Saccharomyces cerevisiae YPT6 (GTP-binding protein YPT6)

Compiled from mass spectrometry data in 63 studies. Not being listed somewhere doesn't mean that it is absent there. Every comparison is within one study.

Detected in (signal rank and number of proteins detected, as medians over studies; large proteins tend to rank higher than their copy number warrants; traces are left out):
• cultured cells [rank 1400 of 3400 (58 studies, middle half 1000 to 1500)]

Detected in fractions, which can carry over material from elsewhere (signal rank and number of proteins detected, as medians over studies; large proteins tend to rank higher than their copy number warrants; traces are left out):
• cultured cells, carbonate-washed membranes [rank 260 of 2900 (1 study)]
• cultured cells, ER membranes, Rtn1 immunoisolation [rank 320 of 1600 (1 study)]
• cultured cells, mitochondria [rank 550 of 4100 (1 study)]
• cultured cells, ER membranes, Elo3 immunoisolation [rank 410 of 2100 (1 study)]
• cultured cells, vacuoles [rank 470 of 2000 (2 studies, 380 to 570)]
• cultured cells, crude membranes [rank 650 of 3500 (1 study)]
• cultured cells, 12,000 g pellet [rank 700 of 3600 (1 study)]
• cultured cells, vacuolar membrane [rank 600 of 2600 (1 study)]
• cultured cells, 6,000 g pellet [rank 820 of 4000 (1 study)]
• cultured cells, 24,000 g pellet [rank 800 of 3400 (1 study)]
• cultured cells, 1,000 g pellet [rank 1000 of 3900 (1 study)]
• cultured cells, 3,000 g pellet [rank 1000 of 3900 (1 study)]

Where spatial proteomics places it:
• cytosol (UniProt gives cell membrane) [yeast cells]

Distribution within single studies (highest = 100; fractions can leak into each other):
• fractions of cultured cells: ER membranes, Rtn1 immunoisolation 100, carbonate-washed membranes 61, crude membranes 28, whole 15
• fractions of cultured cells: 6,000 g pellet 100, 12,000 g pellet 91, 3,000 g pellet 82, 1,000 g pellet 81, down to 78,000 g pellet 17

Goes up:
• Saccharomyces cerevisiae cells | PAN3 deletion vs wild type | quantified only in PAN3 deletion (n=4)
• haploid Saccharomyces cerevisiae cells grown in SCD medium | prior heat shock vs no heat shock, 1 h glucose starvation with antimycin A | 1.5x (n=4)

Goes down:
• clarified lysate of Saccharomyces cerevisiae BY4742 cells from log-phase culture | desiccated and rehydrated soluble fraction vs total lysate | 2x (n=3)

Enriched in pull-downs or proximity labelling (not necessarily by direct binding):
• anti-FLAG pull-downs from lysed mitochondria of Saccharomyces cerevisiae | Phb2-FLAG pull-down vs untagged wild-type control, LDS elution | 7.4x (n=3)

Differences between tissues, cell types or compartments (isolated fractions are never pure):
• Saccharomyces cerevisiae cells expressing Elo3 bait grown in SCD complete medium | Elo3-isolated ER membranes vs whole cell lysate | 8x higher (n=3)
• Saccharomyces cerevisiae cells expressing Rtn1 bait grown in SCD complete medium | Rtn1-isolated ER membranes vs whole cell lysate | 7.4x higher (n=3)